== Insoluble (10,000 g pellet) proteome of Arabidopsis thaliana Col-0 rosette leaves (rows 1–186 of 2979) ==

Rosettes of 21-day-old Col-0 Arabidopsis thaliana plants were harvested at dawn, pooled and lysed in an NP-40 detergent buffer. After a low-speed clearing spin, the extract was centrifuged at 10,000 g, and the pellet was resuspended as the insoluble fraction for label-free mass spectrometry. This fraction is meant to capture aggregated or poorly soluble proteins, along with large membrane complexes that resist solubilisation.

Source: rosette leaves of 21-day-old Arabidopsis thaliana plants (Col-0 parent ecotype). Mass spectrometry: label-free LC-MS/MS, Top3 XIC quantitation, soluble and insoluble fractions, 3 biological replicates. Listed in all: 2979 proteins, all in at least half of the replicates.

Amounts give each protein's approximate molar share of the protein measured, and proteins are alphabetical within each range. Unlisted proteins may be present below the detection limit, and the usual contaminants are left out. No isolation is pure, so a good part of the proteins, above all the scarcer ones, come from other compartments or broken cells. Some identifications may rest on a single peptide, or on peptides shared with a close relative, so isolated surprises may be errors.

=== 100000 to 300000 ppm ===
- rbcL – Ribulose bisphosphate carboxylase large chain  usual location: plastid and chloroplast

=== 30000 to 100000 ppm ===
- LHCB2.2 – Chlorophyll a-b binding protein 2.2, chloroplastic  usual location: plastid and chloroplast
- LHCB4.1 – Chlorophyll a-b binding protein CP29.1, chloroplastic  usual location: plastid and chloroplast
- LHCB5 – Chlorophyll a-b binding protein CP26, chloroplastic  usual location: plastid and chloroplast
- psbC – Photosystem II CP43 reaction center protein  usual location: plastid and chloroplast
- psbH – Photosystem II reaction center protein H  usual location: plastid and chloroplast
- PSBO1 – Oxygen-evolving enhancer protein 1-1, chloroplastic  usual location: plastid and chloroplast

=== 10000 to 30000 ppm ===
- atpB – ATP synthase subunit beta, chloroplastic  usual location: plastid and chloroplast
- LHCB3 – Chlorophyll a-b binding protein 3, chloroplastic  usual location: plastid and chloroplast
- LHCB4.2 – Chlorophyll a-b binding protein CP29.2, chloroplastic  usual location: plastid and chloroplast
- LTP6 – Non-specific lipid-transfer protein 6
- psbA – Photosystem II protein D1  usual location: plastid and chloroplast
- psbB – Photosystem II CP47 reaction center protein  usual location: plastid and chloroplast
- psbD – Photosystem II D2 protein  usual location: plastid and chloroplast
- psbE – Cytochrome b559 subunit alpha  usual location: plastid and chloroplast
- PSBO2 – Oxygen-evolving enhancer protein 1-2, chloroplastic  usual location: plastid and chloroplast
- RBCS-1A – Ribulose bisphosphate carboxylase small subunit 1A, chloroplastic  usual location: plastid and chloroplast

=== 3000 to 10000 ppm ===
- A1 – Elongation factor 1-alpha 1  usual location: cytoplasm
- At1g54780 – UPF0603 protein At1g54780, chloroplastic  usual location: plastid and chloroplast
- At1g75680 – Endoglucanase 10  usual location: secreted
- atpA – ATP synthase subunit alpha, chloroplastic  usual location: plastid and chloroplast
- BCA1 – Beta carbonic anhydrase 1, chloroplastic  usual location: plastid and chloroplast
- BGLU18 – Beta-D-glucopyranosyl abscisate beta-glucosidase  usual location: endoplasmic reticulum
- CML13 – Probable calcium-binding protein CML13
- ESM1 – GDSL esterase/lipase ESM1  usual location: secreted
- FTSH2 – ATP-dependent zinc metalloprotease FTSH 2, chloroplastic  usual location: plastid and chloroplast
- psaA – Photosystem I P700 chlorophyll a apoprotein A1  usual location: plastid and chloroplast
- psaC – Photosystem I iron-sulfur center  usual location: plastid and chloroplast
- PSAF – Photosystem I reaction center subunit III, chloroplastic  usual location: plastid and chloroplast
- PSAN – Photosystem I reaction center subunit N, chloroplastic  usual location: plastid and chloroplast
- PSBT – Photosystem II 5 kDa protein, chloroplastic  usual location: plastid and chloroplast
- RBCS-2B – Ribulose bisphosphate carboxylase small subunit 2B, chloroplastic  usual location: plastid and chloroplast
- RCA – Ribulose bisphosphate carboxylase/oxygenase activase, chloroplastic  usual location: plastid and chloroplast
- TKL-1 – Transketolase-1, chloroplastic  usual location: plastid and chloroplast

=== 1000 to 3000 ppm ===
- At1g07660 – Histone H4  usual location: nucleus and chromosome
- At1g32060 – Phosphoribulokinase, chloroplastic  usual location: plastid and chloroplast
- At3g55800 – Sedoheptulose-1,7-bisphosphatase, chloroplastic  usual location: plastid and chloroplast
- At5g08680 – ATP synthase subunit beta-3, mitochondrial  usual location: mitochondrion
- ATPC1 – ATP synthase gamma chain 1, chloroplastic  usual location: plastid and chloroplast
- ATPD – ATP synthase subunit delta, chloroplastic  usual location: plastid and chloroplast
- atpF – ATP synthase subunit b, chloroplastic  usual location: plastid and chloroplast
- BCA2 – Beta carbonic anhydrase 2, chloroplastic  usual location: plastid and chloroplast
- BGLU23 – Beta-glucosidase 23  usual location: endoplasmic reticulum
- CAT2 – Catalase-2  usual location: cytoplasm and cytosol
- CAT3 – Catalase-3  usual location: peroxisome
- CP31A – 31 kDa ribonucleoprotein, chloroplastic  usual location: plastid and chloroplast
- CPN20 – 20 kDa chaperonin, chloroplastic  usual location: plastid and chloroplast
- CPN60A1 – Chaperonin 60 subunit alpha 1, chloroplastic  usual location: plastid and chloroplast
- CSP41A – Chloroplast stem-loop binding protein of 41 kDa a, chloroplastic  usual location: plastid and chloroplast
- CSP41B – Chloroplast stem-loop binding protein of 41 kDa b, chloroplastic  usual location: plastid and chloroplast
- FBA1 – Fructose-bisphosphate aldolase 1, chloroplastic  usual location: plastid and chloroplast
- FBA2 – Fructose-bisphosphate aldolase 2, chloroplastic  usual location: plastid and chloroplast
- GAPB – Glyceraldehyde-3-phosphate dehydrogenase GAPB, chloroplastic  usual location: plastid and chloroplast
- GDCST – Aminomethyltransferase, mitochondrial  usual location: mitochondrion
- GGAT1 – Glutamate--glyoxylate aminotransferase 1  usual location: peroxisome
- GLN2 – Glutamine synthetase, chloroplastic/mitochondrial  usual location: plastid and chloroplast
- GLP1 – Germin-like protein subfamily 3 member 1  usual location: secreted and extracellular space
- GLU1 – Ferredoxin-dependent glutamate synthase 1, chloroplastic/mitochondrial  usual location: plastid and chloroplast
- HPR – Glycerate dehydrogenase HPR, peroxisomal  usual location: peroxisome
- LHCA1 – Chlorophyll a-b binding protein 6, chloroplastic  usual location: plastid and chloroplast
- LHCA3 – Photosystem I chlorophyll a/b-binding protein 3-1, chloroplastic  usual location: plastid and chloroplast
- LHCA4 – Chlorophyll a-b binding protein 4, chloroplastic  usual location: plastid and chloroplast
- LOS1 – Elongation factor 2  usual location: cytoplasm
- LOX2 – Lipoxygenase 2, chloroplastic  usual location: plastid and chloroplast
- OEP161 – Outer envelope pore protein 16-1, chloroplastic  usual location: plastid and chloroplast
- PAP26 – Bifunctional purple acid phosphatase 26  usual location: vacuole
- petA – Cytochrome f  usual location: plastid and chloroplast
- petC – Cytochrome b6-f complex iron-sulfur subunit, chloroplastic  usual location: plastid and chloroplast
- PGK1 – Phosphoglycerate kinase 1, chloroplastic  usual location: plastid and chloroplast
- psaB – Photosystem I P700 chlorophyll a apoprotein A2  usual location: plastid and chloroplast
- PSAE1 – Photosystem I reaction center subunit IV A, chloroplastic  usual location: plastid and chloroplast
- PSAL – Photosystem I reaction center subunit XI, chloroplastic  usual location: plastid and chloroplast
- psbF – Cytochrome b559 subunit beta  usual location: plastid and chloroplast
- PSBP1 – Oxygen-evolving enhancer protein 2-1, chloroplastic  usual location: plastid and chloroplast
- PSBQ1 – Oxygen-evolving enhancer protein 3-1, chloroplastic  usual location: plastid and chloroplast
- PSBQ2 – Oxygen-evolving enhancer protein 3-2, chloroplastic  usual location: plastid and chloroplast
- PSBR – Photosystem II 10 kDa polypeptide, chloroplastic  usual location: plastid and chloroplast
- PSBS – Photosystem II 22 kDa protein, chloroplastic  usual location: plastid and chloroplast
- RH3 – DEAD-box ATP-dependent RNA helicase 3, chloroplastic  usual location: plastid and chloroplast
- RPL12A – Large ribosomal subunit protein bL12cz  usual location: plastid and chloroplast
- RPL23A – Large ribosomal subunit protein uL14x/uL14z/uL14y
- SHM1 – Serine hydroxymethyltransferase 1, mitochondrial  usual location: mitochondrion and cytoplasm
- TGG1 – Myrosinase 1  usual location: vacuole
- THA2 – Probable low-specificity L-threonine aldolase 2
- TOC159 – Translocase of chloroplast 159, chloroplastic  usual location: plastid and chloroplast

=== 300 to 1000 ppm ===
- AAC1 – ADP,ATP carrier protein 1, mitochondrial  usual location: mitochondrion
- AGT1 – Serine--glyoxylate aminotransferase  usual location: peroxisome
- ANN1 – Annexin D1  usual location: cytoplasm and cytosol
- APX1 – L-ascorbate peroxidase 1, cytosolic  usual location: cytoplasm
- APX3 – L-ascorbate peroxidase 3  usual location: peroxisome and glyoxysome membrane
- APXT – L-ascorbate peroxidase T, chloroplastic  usual location: plastid and chloroplast
- ARP1 – Large ribosomal subunit protein uL3z  usual location: cytoplasm
- At1g03680 – Thioredoxin M1, chloroplastic  usual location: plastid and chloroplast
- At2g37660 – Uncharacterized protein At2g37660, chloroplastic  usual location: plastid and chloroplast
- At3g61260 – Uncharacterized protein At3g61260  usual location: cell membrane
- At5g39570 – Uncharacterized protein At5g39570
- BAM3 – Beta-amylase 3, chloroplastic  usual location: plastid and chloroplast
- CAS – Calcium sensing receptor, chloroplastic  usual location: plastid and chloroplast
- CFBP1 – Fructose-1,6-bisphosphatase 1, chloroplastic  usual location: plastid and chloroplast
- CHLD – Magnesium-chelatase subunit ChlD, chloroplastic  usual location: plastid and chloroplast
- CHLP – Geranylgeranyl diphosphate reductase, chloroplastic  usual location: plastid and chloroplast
- CLPC1 – Chaperone protein ClpC1, chloroplastic  usual location: plastid and chloroplast
- COR47 – Dehydrin COR47
- CP29A – 29 kDa ribonucleoprotein, chloroplastic  usual location: plastid and chloroplast
- CP29B – RNA-binding protein CP29B, chloroplastic  usual location: plastid and chloroplast
- CPEFG – Elongation factor G, chloroplastic  usual location: plastid and chloroplast
- CTIMC – Triosephosphate isomerase, cytosolic  usual location: cytoplasm and mitochondrion
- CYP20-3 – Peptidyl-prolyl cis-trans isomerase CYP20-3, chloroplastic  usual location: plastid and chloroplast
- CYP28 – Peptidyl-prolyl cis-trans isomerase CYP28, chloroplastic  usual location: plastid and chloroplast
- DRP1A – Phragmoplastin DRP1A  usual location: cytoplasm and cytoskeleton
- DRT112 – Plastocyanin major isoform, chloroplastic  usual location: plastid and chloroplast
- ENO2 – Bifunctional enolase 2/transcriptional activator  usual location: cytoplasm and cytosol
- ERD10 – Dehydrin ERD10
- ERD14 – Dehydrin ERD14
- FBA8 – Fructose-bisphosphate aldolase 8, cytosolic  usual location: cytoplasm and cytosol
- FTSH5 – ATP-dependent zinc metalloprotease FTSH 5, chloroplastic  usual location: plastid and chloroplast
- GAPA1 – Glyceraldehyde-3-phosphate dehydrogenase GAPA1, chloroplastic  usual location: plastid and chloroplast
- GAPC2 – Glyceraldehyde-3-phosphate dehydrogenase GAPC2, cytosolic  usual location: cytoplasm and nucleus
- GLDP1 – Glycine dehydrogenase (decarboxylating) 1, mitochondrial  usual location: mitochondrion
- GLL23 – Inactive GDSL esterase/lipase-like protein 23  usual location: endoplasmic reticulum
- GLO1 – Glycolate oxidase 1  usual location: peroxisome
- GLO2 – Glycolate oxidase 2  usual location: peroxisome
- GSTF9 – Glutathione S-transferase F9  usual location: cytoplasm and cytosol
- GSTU20 – Glutathione S-transferase U20  usual location: nucleus and cytoplasm
- HEMC – Porphobilinogen deaminase, chloroplastic  usual location: plastid and chloroplast
- HIRD11 – Dehydrin HIRD11  usual location: cytoplasm and nucleus
- HSP70-1 – Heat shock 70 kDa protein 1  usual location: cytoplasm and cytosol
- LFNR1 – Ferredoxin--NADP reductase, leaf isozyme 1, chloroplastic  usual location: plastid and chloroplast
- LFNR2 – Ferredoxin--NADP reductase, leaf isozyme 2, chloroplastic  usual location: plastid and chloroplast
- LHCA2 – Photosystem I chlorophyll a/b-binding protein 2, chloroplastic  usual location: plastid and chloroplast
- LTP1 – Non-specific lipid-transfer protein 1  usual location: secreted and cell wall
- LTP5 – Non-specific lipid-transfer protein 5
- MDAR1 – Monodehydroascorbate reductase 1, peroxisomal  usual location: peroxisome
- MS1 – 5-methyltetrahydropteroyltriglutamate--homocysteine methyltransferase 1  usual location: cytoplasm and cytosol
- NAP1;2 – Nucleosome assembly protein 1;2  usual location: nucleus and cytoplasm
- NIR1 – Ferredoxin--nitrite reductase, chloroplastic  usual location: plastid and chloroplast
- NUCL1 – Nucleolin 1  usual location: nucleus and nucleolus
- PBP1 – PYK10-binding protein 1  usual location: cytoplasm
- petD – Cytochrome b6-f complex subunit 4  usual location: plastid and chloroplast
- PGLP1B – Phosphoglycolate phosphatase 1B, chloroplastic  usual location: plastid and chloroplast
- PHS2 – Alpha-glucan phosphorylase 2, cytosolic  usual location: cytoplasm
- PLDALPHA1 – Phospholipase D alpha 1  usual location: cytoplasm and cell membrane
- PMDH2 – Malate dehydrogenase 2, peroxisomal  usual location: peroxisome
- PPA6 – Soluble inorganic pyrophosphatase 6, chloroplastic  usual location: plastid and chloroplast
- PPC2 – Phosphoenolpyruvate carboxylase 2  usual location: cytoplasm
- PRXIIE – Peroxiredoxin-2E, chloroplastic  usual location: plastid and chloroplast
- PRXQ – Peroxiredoxin Q, chloroplastic  usual location: plastid and chloroplast
- PSAG – Photosystem I reaction center subunit V, chloroplastic  usual location: plastid and chloroplast
- PSB27-1 – Photosystem II repair protein PSB27-H1, chloroplastic  usual location: plastid and chloroplast
- PTAC16 – Protein PLASTID TRANSCRIPTIONALLY ACTIVE 16, chloroplastic  usual location: plastid and chloroplast
- RBCS-1B – Ribulose bisphosphate carboxylase small subunit 1B, chloroplastic  usual location: plastid and chloroplast
- RBG7 – Glycine-rich RNA-binding protein 7  usual location: cytoplasm and nucleus
- RH11 – DEAD-box ATP-dependent RNA helicase 11
- RPL13B – Large ribosomal subunit protein eL13z  usual location: cytoplasm
- RPL15A – Large ribosomal subunit protein eL15z
- rpl16 – Large ribosomal subunit protein uL16c  usual location: plastid and chloroplast
- RPL23AA – Large ribosomal subunit protein uL23z
- RPL3A – Large ribosomal subunit protein uL3c  usual location: plastid and chloroplast
- RPL4 – Large ribosomal subunit protein uL4c  usual location: plastid and chloroplast
- RPL5 – Large ribosomal subunit protein uL5c  usual location: plastid and chloroplast
- RPL9 – Large ribosomal subunit protein bL9c  usual location: plastid and chloroplast
- RPS1 – Small ribosomal subunit protein bS1c  usual location: plastid and chloroplast
- RPS18A – Small ribosomal subunit protein uS13z/uS13y/uS13x  usual location: cytoplasm
- rps3 – Small ribosomal subunit protein uS3c  usual location: plastid and chloroplast
- rps5 – Small ribosomal subunit protein uS5c  usual location: plastid and chloroplast
- RPS8A – Small ribosomal subunit protein eS8z
- RPS9B – Small ribosomal subunit protein uS4z
- SAHH1 – Adenosylhomocysteinase 1
- SCPL46 – Serine carboxypeptidase-like 46  usual location: secreted
- SEC31B – Protein transport protein SEC31 homolog B  usual location: Golgi and endoplasmic reticulum
- STN8 – Serine/threonine-protein kinase STN8, chloroplastic  usual location: plastid and chloroplast
- TCTP1 – Translationally-controlled tumor protein 1  usual location: cytoplasm and cytosol
- TGG2 – Myrosinase 2
- THF1 – Protein THYLAKOID FORMATION 1, chloroplastic  usual location: plastid and chloroplast
- THI1 – Thiamine thiazole synthase, chloroplastic  usual location: plastid and chloroplast
- TIC110 – Protein TIC110, chloroplastic  usual location: plastid and chloroplast
- TIC214 – Protein TIC 214  usual location: plastid and chloroplast
- TIF3C1 – Eukaryotic translation initiation factor 3 subunit C  usual location: cytoplasm
- TIG – Trigger factor-like protein TIG, Chloroplastic  usual location: plastid and chloroplast
- TIM – Triosephosphate isomerase, chloroplastic  usual location: plastid and chloroplast
- TL29 – Thylakoid lumenal 29 kDa protein, chloroplastic  usual location: plastid and chloroplast
- TOC75-3 – Protein TOC75-3, chloroplastic  usual location: plastid and chloroplast
- TUFA – Elongation factor Tu, chloroplastic  usual location: plastid and chloroplast
- VDAC2 – Mitochondrial outer membrane protein porin 2  usual location: mitochondrion
- VDAC3 – Mitochondrial outer membrane protein porin 3  usual location: cell membrane and mitochondrion
- VHA-A – V-type proton ATPase catalytic subunit A  usual location: vacuole

Compared with a whole leaf extract, the pellet is strongly enriched in photosystem II core proteins (D1, D2, CP43, CP47, cytochrome b559) and light-harvesting chlorophyll a/b-binding proteins. These are hydrophobic thylakoid membrane complexes. Rubisco is still the single most abundant protein, which reflects carry-over of this very abundant stromal enzyme into the pellet.